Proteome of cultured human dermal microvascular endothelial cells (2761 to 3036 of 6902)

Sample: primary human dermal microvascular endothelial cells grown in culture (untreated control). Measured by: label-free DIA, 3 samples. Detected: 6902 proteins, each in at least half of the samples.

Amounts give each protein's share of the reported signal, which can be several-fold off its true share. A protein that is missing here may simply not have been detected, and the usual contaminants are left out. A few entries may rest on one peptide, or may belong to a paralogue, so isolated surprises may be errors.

* TP53RK – EKC/KEOPS complex subunit TP53RK [Q96S44] [42 ppm]
* WDR74 – WD repeat-containing protein 74 [Q6RFH5] [42 ppm]
* PPP3CA – Protein phosphatase 3 catalytic subunit alpha [Q08209] [42 ppm]
* PTGR1 – Prostaglandin reductase 1 [Q14914] [42 ppm]
* ABRAXAS2 – BRISC complex subunit Abraxas 2 [Q15018] [42 ppm]
* DDX28 – Probable ATP-dependent RNA helicase DDX28 [Q9NUL7] [42 ppm]
* STOM – Stomatin [P27105] [42 ppm]
* PIGK – GPI-anchor transamidase [Q92643] [42 ppm]
* SMAP – Small acidic protein [O00193] [42 ppm]
* EIF2D – Eukaryotic translation initiation factor 2D [P41214] [42 ppm]
* PML – Protein PML [P29590] [42 ppm]
* MPZL1 – Myelin protein zero-like protein 1 [O95297] [42 ppm]
* HDAC2 – Histone deacetylase 2 [Q92769] [42 ppm]
* AVL9 – Late secretory pathway protein AVL9 homolog [Q8NBF6] [42 ppm]
* PNPO – Pyridoxine-5'-phosphate oxidase [Q9NVS9] [42 ppm]
* ASCC2 – Activating signal cointegrator 1 complex subunit 2 [Q9H1I8] [42 ppm]
* CHD1L – Chromodomain-helicase-DNA-binding protein 1-like [Q86WJ1] [42 ppm]
* UTP25 – U3 small nucleolar RNA-associated protein 25 homolog [Q68CQ4] [42 ppm]
* CDK4 – Cyclin-dependent kinase 4 [P11802] [42 ppm]
* ASPSCR1 – Tether containing UBX domain for GLUT4 [Q9BZE9] [42 ppm]
* DENND4C – DENN domain-containing protein 4C [Q5VZ89] [42 ppm]
* PDHX – Pyruvate dehydrogenase protein X component, mitochondrial [O00330] [42 ppm]
* MBP – Myelin basic protein [P02686] [42 ppm]
* UBE2O – (E3-independent) E2 ubiquitin-conjugating enzyme [Q9C0C9] [42 ppm]
* CZIB – CXXC motif containing zinc binding protein [Q9NWV4] [42 ppm]
* SMPD4 – Sphingomyelin phosphodiesterase 4 [Q9NXE4] [42 ppm]
* NKRF – NF-kappa-B-repressing factor [O15226] [41 ppm]
* POLRMT – DNA-directed RNA polymerase, mitochondrial [O00411] [41 ppm]
* PCYT2 – Ethanolamine-phosphate cytidylyltransferase [Q99447] [41 ppm]
* CDK2AP1 – Cyclin-dependent kinase 2-associated protein 1 [O14519] [41 ppm]
* POLR1D – RNA polymerase I and III subunit D [ENSG00000186184] [41 ppm]
* NDUFA10 – NADH dehydrogenase [ubiquinone] 1 alpha subcomplex subunit 10, mitochondrial [O95299] [41 ppm]
* RPS29 – Small ribosomal subunit protein uS14 [P62273] [41 ppm]
* UBASH3B – Ubiquitin-associated and SH3 domain-containing protein B [Q8TF42] [41 ppm]
* PVR – Poliovirus receptor [P15151] [41 ppm]
* TSNAX – Translin-associated protein X [Q99598] [41 ppm]
* GTPBP10 – GTP-binding protein 10 [A4D1E9] [41 ppm]
* MCAM – Cell surface glycoprotein MUC18 [P43121] [41 ppm]
* MYO9B – Unconventional myosin-IXb [Q13459] [41 ppm]
* FAM210A – Protein FAM210A [Q96ND0] [41 ppm]
* TAP2 – Antigen peptide transporter 2 [Q03519] [41 ppm]
* VTI1B – Vesicle transport through interaction with t-SNAREs homolog 1B [Q9UEU0] [41 ppm]
* GCLC – Glutamate--cysteine ligase catalytic subunit [P48506] [41 ppm]
* NHLRC2 – NHL repeat-containing protein 2 [Q8NBF2] [41 ppm]
* PEX13 – Peroxisomal membrane protein PEX13 [Q92968] [41 ppm]
* PDP1 – [Pyruvate dehydrogenase [acetyl-transferring]]-phosphatase 1, mitochondrial [Q9P0J1] [41 ppm]
* GOLGA2 – Golgin subfamily A member 2 [Q08379] [41 ppm]
* MDN1 – Midasin [Q9NU22] [41 ppm]
* POLR1A – DNA-directed RNA polymerase I subunit RPA1 [O95602] [41 ppm]
* SUN2 – SUN domain-containing protein 2 [Q9UH99] [41 ppm]
* LRPAP1 – Alpha-2-macroglobulin receptor-associated protein [P30533] [41 ppm]
* DPP7 – Dipeptidyl peptidase 2 [Q9UHL4] [41 ppm]
* RNF214 – RING finger protein 214 [Q8ND24] [41 ppm]
* SEPTIN8 – Septin-8 [Q92599] [41 ppm]
* MRGBP – MRG/MORF4L-binding protein [Q9NV56] [41 ppm]
* CUL5 – Cullin-5 [Q93034] [41 ppm]
* AHCTF1 – Protein ELYS [Q8WYP5] [41 ppm]
* ABCB7 – Iron-sulfur clusters transporter ABCB7, mitochondrial [O75027] [41 ppm]
* NSUN5 – 28S rRNA (cytosine-C(5))-methyltransferase [Q96P11] [41 ppm]
* ZC3H14 – Zinc finger CCCH domain-containing protein 14 [Q6PJT7] [41 ppm]
* RBM15 – RNA-binding protein 15 [Q96T37] [41 ppm]
* ERGIC1 – Endoplasmic reticulum-Golgi intermediate compartment protein 1 [Q969X5] [41 ppm]
* NUDT16L1 – Tudor-interacting repair regulator protein [Q9BRJ7] [41 ppm]
* PSMB8 – Proteasome subunit beta type-8 [P28062] [41 ppm]
* TERF2IP – Telomeric repeat-binding factor 2-interacting protein 1 [Q9NYB0] [41 ppm]
* PITHD1 – PITH domain-containing protein 1 [Q9GZP4] [41 ppm]
* GLT8D1 – Glycosyltransferase 8 domain-containing protein 1 [Q68CQ7] [41 ppm]
* PRIM1 – DNA primase small subunit [P49642] [41 ppm]
* TRNT1 – CCA tRNA nucleotidyltransferase 1, mitochondrial [Q96Q11] [41 ppm]
* MLKL – Mixed lineage kinase domain-like protein [Q8NB16] [41 ppm]
* PITPNA – Phosphatidylinositol transfer protein alpha isoform [Q00169] [41 ppm]
* AAGAB – Alpha- and gamma-adaptin-binding protein p34 [Q6PD74] [40 ppm]
* TP53BP2 – Apoptosis-stimulating of p53 protein 2 [Q13625] [40 ppm]
* TBC1D5 – TBC1 domain family member 5 [Q92609] [40 ppm]
* RIPK1 – Receptor-interacting serine/threonine-protein kinase 1 [Q13546] [40 ppm]
* MRPS31 – Small ribosomal subunit protein mS31 [Q92665] [40 ppm]
* MORC2 – ATPase MORC2 [Q9Y6X9] [40 ppm]
* SF3B4 – Splicing factor 3B subunit 4 [Q15427] [40 ppm]
* NLE1 – Notchless protein homolog 1 [Q9NVX2] [40 ppm]
* WDR48 – WD repeat-containing protein 48 [Q8TAF3] [40 ppm]
* AFTPH – Aftiphilin [Q6ULP2] [40 ppm]
* XIAP – E3 ubiquitin-protein ligase XIAP [P98170] [40 ppm]
* NDUFAF7 – Protein arginine methyltransferase NDUFAF7, mitochondrial [Q7L592] [40 ppm]
* NDUFC2 – NADH dehydrogenase [ubiquinone] 1 subunit C2 [O95298] [40 ppm]
* YEATS2 – YEATS domain-containing protein 2 [Q9ULM3] [40 ppm]
* STRIP1 – Striatin-interacting protein 1 [Q5VSL9] [40 ppm]
* ACP2 – Lysosomal acid phosphatase [P11117] [40 ppm]
* MPDU1 – Mannose-P-dolichol utilization defect 1 protein [O75352] [40 ppm]
* GPX1 – Glutathione peroxidase 1 [P07203] [40 ppm]
* RBM12B – RNA-binding protein 12B [Q8IXT5] [40 ppm]
* VAC14 – Protein VAC14 homolog [Q08AM6] [40 ppm]
* AAMDC – Mth938 domain-containing protein [Q9H7C9] [40 ppm]
* TIMM23 – Mitochondrial import inner membrane translocase subunit Tim23 [O14925] [40 ppm]
* OXA1L – Mitochondrial inner membrane protein OXA1L [Q15070] [40 ppm]
* POLR3A – DNA-directed RNA polymerase III subunit RPC1 [O14802] [40 ppm]
* NDUFA3 – NADH dehydrogenase [ubiquinone] 1 alpha subcomplex subunit 3 [O95167] [40 ppm]
* SKIC2 – Superkiller complex protein 2 [Q15477] [40 ppm]
* C8orf82 – UPF0598 protein C8orf82 [Q6P1X6] [40 ppm]
* KDM3B – Lysine-specific demethylase 3B [Q7LBC6] [40 ppm]
* SETD7 – Histone-lysine N-methyltransferase SETD7 [Q8WTS6] [40 ppm]
* CD40 – Tumor necrosis factor receptor superfamily member 5 [P25942] [40 ppm]
* THYN1 – Thymocyte nuclear protein 1 [Q9P016] [40 ppm]
* CCDC134 – Coiled-coil domain-containing protein 134 [Q9H6E4] [40 ppm]
* NDUFAF3 – NADH dehydrogenase [ubiquinone] 1 alpha subcomplex assembly factor 3 [Q9BU61] [40 ppm]
* ASF1A – Histone chaperone ASF1A [Q9Y294] [40 ppm]
* PPP4R3A – Serine/threonine-protein phosphatase 4 regulatory subunit 3A [Q6IN85] [40 ppm]
* FAR1 – Fatty acyl-CoA reductase 1 [Q8WVX9] [40 ppm]
* RPTOR – Regulatory-associated protein of mTOR [Q8N122] [40 ppm]
* CTNNB1 – Catenin beta-1 [P35222] [40 ppm]
* EXOC6B – Exocyst complex component 6B [Q9Y2D4] [40 ppm]
* CDK5RAP2 – CDK5 regulatory subunit-associated protein 2 [Q96SN8] [40 ppm]
* UBXN6 – UBX domain-containing protein 6 [Q9BZV1] [40 ppm]
* TASOR2 – Protein TASOR 2 [Q5VWN6] [40 ppm]
* GCFC2 – Intron Large complex component GCFC2 [P16383] [40 ppm]
* CHLSN – Protein cholesin [Q9BRJ6] [40 ppm]
* BARD1 – BRCA1-associated RING domain protein 1 [Q99728] [40 ppm]
* IST1 – IST1 homolog [P53990] [40 ppm]
* PPL – Periplakin [O60437] [40 ppm]
* TNS3 – Tensin-3 [Q68CZ2] [40 ppm]
* DCTD – Deoxycytidylate deaminase [P32321] [40 ppm]
* WASHC4 – WASH complex subunit 4 [Q2M389] [40 ppm]
* PPIL4 – Peptidyl-prolyl cis-trans isomerase-like 4 [Q8WUA2] [40 ppm]
* SERPINB1 – Leukocyte elastase inhibitor [P30740] [40 ppm]
* GTPBP1 – GTP-binding protein 1 [O00178] [40 ppm]
* DPP9 – Dipeptidyl peptidase 9 [Q86TI2] [40 ppm]
* NUP37 – Nucleoporin Nup37 [Q8NFH4] [39 ppm]
* TARS2 – Threonine--tRNA ligase, mitochondrial [Q9BW92] [39 ppm]
* SDF4 – stromal cell derived factor 4 [ENSG00000078808] [39 ppm]
* FANCI – Fanconi anemia group I protein [Q9NVI1] [39 ppm]
* CLMN – Calmin [Q96JQ2] [39 ppm]
* UBLCP1 – Ubiquitin-like domain-containing CTD phosphatase 1 [Q8WVY7] [39 ppm]
* PLOD2 – Procollagen-lysine,2-oxoglutarate 5-dioxygenase 2 [O00469] [39 ppm]
* PAPSS1 – Bifunctional 3'-phosphoadenosine 5'-phosphosulfate synthase 1 [O43252] [39 ppm]
* PANK2 – Pantothenate kinase 2, mitochondrial [Q9BZ23] [39 ppm]
* MAP2K3 – Dual specificity mitogen-activated protein kinase kinase 3 [P46734] [39 ppm]
* HMCES – Abasic site processing protein HMCES [Q96FZ2] [39 ppm]
* AGO2 – Protein argonaute-2 [Q9UKV8] [39 ppm]
* EEA1 – Early endosome antigen 1 [Q15075] [39 ppm]
* PARD3 – Partitioning defective 3 homolog [Q8TEW0] [39 ppm]
* TMEM160 – Transmembrane protein 160 [Q9NX00] [39 ppm]
* WFS1 – Wolframin [O76024] [39 ppm]
* AK3 – GTP:AMP phosphotransferase AK3, mitochondrial [Q9UIJ7] [39 ppm]
* UBIAD1 – UbiA prenyltransferase domain-containing protein 1 [Q9Y5Z9] [39 ppm]
* BICD2 – Protein bicaudal D homolog 2 [Q8TD16] [39 ppm]
* MARCKSL1 – MARCKS-related protein [P49006] [39 ppm]
* ANKRD17 – Ankyrin repeat domain-containing protein 17 [O75179] [39 ppm]
* TBC1D9B – TBC1 domain family member 9B [Q66K14] [39 ppm]
* CHTF18 – Chromosome transmission fidelity protein 18 homolog [Q8WVB6] [39 ppm]
* KIF1C – Kinesin-like protein KIF1C [O43896] [39 ppm]
* HELLS – Lymphoid-specific helicase [Q9NRZ9] [39 ppm]
* PARN – Poly(A)-specific ribonuclease PARN [O95453] [39 ppm]
* TBC1D13 – TBC1 domain family member 13 [Q9NVG8] [39 ppm]
* POLE3 – DNA polymerase epsilon subunit 3 [Q9NRF9] [39 ppm]
* RAB3D – Ras-related protein Rab-3D [O95716] [39 ppm]
* MORN4 – MORN repeat-containing protein 4 [Q8NDC4] [39 ppm]
* ENDOG – Endonuclease G, mitochondrial [Q14249] [39 ppm]
* TRIOBP – TRIO and F-actin-binding protein [Q9H2D6] [39 ppm]
* SIPA1L3 – Signal-induced proliferation-associated 1-like protein 3 [O60292] [39 ppm]
* RBM5 – RNA-binding protein 5 [P52756] [39 ppm]
* TUSC2 – Tumor suppressor candidate 2 [O75896] [39 ppm]
* THOC6 – THO complex subunit 6 [Q86W42] [39 ppm]
* SCYL1 – N-terminal kinase-like protein [Q96KG9] [39 ppm]
* THBS1 – Thrombospondin-1 [P07996] [39 ppm]
* GM2A – Ganglioside GM2 activator [P17900] [39 ppm]
* TBK1 – Serine/threonine-protein kinase TBK1 [Q9UHD2] [39 ppm]
* MRPS25 – Small ribosomal subunit protein mS25 [P82663] [39 ppm]
* LYAR – Cell growth-regulating nucleolar protein [Q9NX58] [39 ppm]
* NCBP2 – Nuclear cap-binding protein subunit 2 [P52298] [39 ppm]
* PPAN – Suppressor of SWI4 1 homolog [Q9NQ55] [39 ppm]
* PLCG1 – 1-phosphatidylinositol 4,5-bisphosphate phosphodiesterase gamma-1 [P19174] [39 ppm]
* APAF1 – Apoptotic protease-activating factor 1 [O14727] [39 ppm]
* TMEM167A – Protein kish-A [Q8TBQ9] [39 ppm]
* AK6 – Adenylate kinase isoenzyme 6 [Q9Y3D8] [39 ppm]
* ANKFY1 – Rabankyrin-5 [Q9P2R3] [39 ppm]
* HECTD3 – E3 ubiquitin-protein ligase HECTD3 [Q5T447] [39 ppm]
* FIGNL1 – Fidgetin-like protein 1 [Q6PIW4] [38 ppm]
* NOL11 – Nucleolar protein 11 [Q9H8H0] [38 ppm]
* MEA1 – Male-enhanced antigen 1 [Q16626] [38 ppm]
* INTS11 – Integrator complex subunit 11 [Q5TA45] [38 ppm]
* SUPV3L1 – ATP-dependent RNA helicase SUPV3L1, mitochondrial [Q8IYB8] [38 ppm]
* SMARCD2 – SWI/SNF-related matrix-associated actin-dependent regulator of chromatin subfamily D member 2 [Q92925] [38 ppm]
* HPS6 – BLOC-2 complex member HPS6 [Q86YV9] [38 ppm]
* MDC1 – Mediator of DNA damage checkpoint protein 1 [Q14676] [38 ppm]
* MRPS18A – Large ribosomal subunit protein mL66 [Q9NVS2] [38 ppm]
* BOD1L1 – Biorientation of chromosomes in cell division protein 1-like 1 [Q8NFC6] [38 ppm]
* MIA2 – Melanoma inhibitory activity protein 2 [Q96PC5] [38 ppm]
* BRI3 – Membrane protein BRI3 [O95415] [38 ppm]
* PHF23 – PHD finger protein 23 [Q9BUL5] [38 ppm]
* CWF19L1 – CWF19-like protein 1 [Q69YN2] [38 ppm]
* KNOP1 – Lysine-rich nucleolar protein 1 [Q1ED39] [38 ppm]
* ITSN1 – Intersectin-1 [Q15811] [38 ppm]
* CBL – E3 ubiquitin-protein ligase CBL [P22681] [38 ppm]
* SLX9 – Ribosome biogenesis protein SLX9 homolog [Q9NSI2] [38 ppm]
* CHMP2A – Charged multivesicular body protein 2a [O43633] [38 ppm]
* RIPOR1 – Rho family-interacting cell polarization regulator 1 [Q6ZS17] [38 ppm]
* RHOB – Rho-related GTP-binding protein RhoB [P62745] [38 ppm]
* SCAMP1 – Secretory carrier-associated membrane protein 1 [O15126] [38 ppm]
* RBM22 – Pre-mRNA-splicing factor RBM22 [Q9NW64] [38 ppm]
* SYNJ2BP – Synaptojanin-2-binding protein [P57105] [38 ppm]
* PDCL – Phosducin-like protein [Q13371] [38 ppm]
* PUM3 – Pumilio homolog 3 [Q15397] [38 ppm]
* GABPA – GA-binding protein alpha chain [Q06546] [38 ppm]
* ELP5 – Elongator complex protein 5 [Q8TE02] [38 ppm]
* AARSD1 – Alanyl-tRNA editing protein Aarsd1 [Q9BTE6] [38 ppm]
* RNPS1 – RNA-binding protein with serine-rich domain 1 [Q15287] [38 ppm]
* ZWILCH – Protein zwilch homolog [Q9H900] [38 ppm]
* WDR55 – WD repeat-containing protein 55 [Q9H6Y2] [38 ppm]
* TMEM201 – Transmembrane protein 201 [Q5SNT2] [38 ppm]
* SH3BP4 – SH3 domain-binding protein 4 [Q9P0V3] [38 ppm]
* PRORP – Mitochondrial ribonuclease P catalytic subunit [O15091] [38 ppm]
* EIF1 – Eukaryotic translation initiation factor 1 [P41567] [38 ppm]
* ERCC6L – DNA excision repair protein ERCC-6-like [Q2NKX8] [38 ppm]
* SMIM12 – Small integral membrane protein 12 [Q96EX1] [38 ppm]
* MPRIP – Myosin phosphatase Rho-interacting protein [Q6WCQ1] [38 ppm]
* LAMA5 – Laminin subunit alpha-5 [O15230] [38 ppm]
* MB21D2 – Nucleotidyltransferase MB21D2 [Q8IYB1] [38 ppm]
* POMGNT2 – Protein O-linked-mannose beta-1,4-N-acetylglucosaminyltransferase 2 [Q8NAT1] [38 ppm]
* STX8 – Syntaxin-8 [Q9UNK0] [38 ppm]
* DHX8 – ATP-dependent RNA helicase DHX8 [Q14562] [38 ppm]
* KLC4 – Kinesin light chain 4 [Q9NSK0] [38 ppm]
* ALG5 – Dolichyl-phosphate beta-glucosyltransferase [Q9Y673] [38 ppm]
* MED18 – Mediator of RNA polymerase II transcription subunit 18 [Q9BUE0] [38 ppm]
* ETV4 – ETS translocation variant 4 [P43268] [38 ppm]
* L2HGDH – L-2-hydroxyglutarate dehydrogenase, mitochondrial [Q9H9P8] [38 ppm]
* DHODH – Dihydroorotate dehydrogenase (quinone), mitochondrial [Q02127] [38 ppm]
* RBFOX2 – RNA binding protein fox-1 homolog 2 [O43251] [38 ppm]
* TRIR – Telomerase RNA component interacting RNase [Q9BQ61] [38 ppm]
* TRADD – Tumor necrosis factor receptor type 1-associated DEATH domain protein [Q15628] [38 ppm]
* ADGRG6 – Adhesion G-protein coupled receptor G6 [Q86SQ4] [38 ppm]
* ANAPC7 – Anaphase-promoting complex subunit 7 [Q9UJX3] [38 ppm]
* PFKFB3 – 6-phosphofructo-2-kinase/fructose-2,6-bisphosphatase 3 [Q16875] [38 ppm]
* ATXN1L – Ataxin-1-like [P0C7T5] [38 ppm]
* BROX – BRO1 domain-containing protein BROX [Q5VW32] [38 ppm]
* NVL – Nuclear valosin-containing protein-like [O15381] [38 ppm]
* SMIM20 – Small integral membrane protein 20 [Q8N5G0] [38 ppm]
* MRPS26 – Small ribosomal subunit protein mS26 [Q9BYN8] [38 ppm]
* RPL37 – Large ribosomal subunit protein eL37 [P61927] [38 ppm]
* FNBP1 – Formin-binding protein 1 [Q96RU3] [38 ppm]
* CNOT2 – CCR4-NOT transcription complex subunit 2 [Q9NZN8] [38 ppm]
* BMS1 – Ribosome biogenesis protein BMS1 homolog [Q14692] [38 ppm]
* PPP2R5E – Serine/threonine-protein phosphatase 2A 56 kDa regulatory subunit epsilon isoform [Q16537] [38 ppm]
* MLH1 – DNA mismatch repair protein Mlh1 [P40692] [38 ppm]
* UXT – Protein UXT [Q9UBK9] [38 ppm]
* TFE3 – Transcription factor E3 [P19532] [37 ppm]
* IDH3G – Isocitrate dehydrogenase [NAD] subunit gamma, mitochondrial [P51553] [37 ppm]
* CSNK1D – Casein kinase I isoform delta [P48730] [37 ppm]
* LLGL1 – Lethal(2) giant larvae protein homolog 1 [Q15334] [37 ppm]
* TNRC6A – Trinucleotide repeat-containing gene 6A protein [Q8NDV7] [37 ppm]
* VPS11 – VPS11 core subunit of CORVET and HOPS complexes [ENSG00000160695] [37 ppm]
* PPHLN1 – Periphilin-1 [Q8NEY8] [37 ppm]
* YTHDF3 – YTH domain-containing family protein 3 [Q7Z739] [37 ppm]
* MNAT1 – CDK-activating kinase assembly factor MAT1 [P51948] [37 ppm]
* ACTR10 – Actin-related protein 10 [Q9NZ32] [37 ppm]
* FOXK2 – Forkhead box protein K2 [Q01167] [37 ppm]
* AXL – Tyrosine-protein kinase receptor UFO [P30530] [37 ppm]
* CMC1 – COX assembly mitochondrial protein homolog [Q7Z7K0] [37 ppm]
* RPF1 – Ribosome production factor 1 [Q9H9Y2] [37 ppm]
* RIOX1 – Ribosomal oxygenase 1 [Q9H6W3] [37 ppm]
* WWTR1 – WW domain-containing transcription regulator protein 1 [Q9GZV5] [37 ppm]
* KDSR – 3-ketodihydrosphingosine reductase [Q06136] [37 ppm]
* LSM14B – Protein LSM14 homolog B [Q9BX40] [37 ppm]
* FLYWCH2 – FLYWCH family member 2 [Q96CP2] [37 ppm]
* CDK6 – Cyclin-dependent kinase 6 [Q00534] [37 ppm]
* ORC5 – Origin recognition complex subunit 5 [O43913] [37 ppm]
* HTATIP2 – Protein HTATIP2 [Q9BUP3] [37 ppm]
* RAB34 – RAB34, member RAS oncogene family [ENSG00000109113] [37 ppm]
* RTF1 – RNA polymerase-associated protein RTF1 homolog [Q92541] [37 ppm]
* PMM1 – Phosphomannomutase 1 [Q92871] [37 ppm]
* ATXN10 – Ataxin-10 [Q9UBB4] [37 ppm]
* GRK2 – Beta-adrenergic receptor kinase 1 [P25098] [37 ppm]
* ESPL1 – Separin [Q14674] [37 ppm]
* PREB – Guanine nucleotide-exchange factor SEC12 [Q9HCU5] [37 ppm]
* IKBKG – NF-kappa-B essential modulator [Q9Y6K9] [37 ppm]
* BCAP29 – B-cell receptor-associated protein 29 [Q9UHQ4] [37 ppm]
* PCLAF – PCNA-associated factor [Q15004] [37 ppm]
* MCU – Calcium uniporter protein, mitochondrial [Q8NE86] [37 ppm]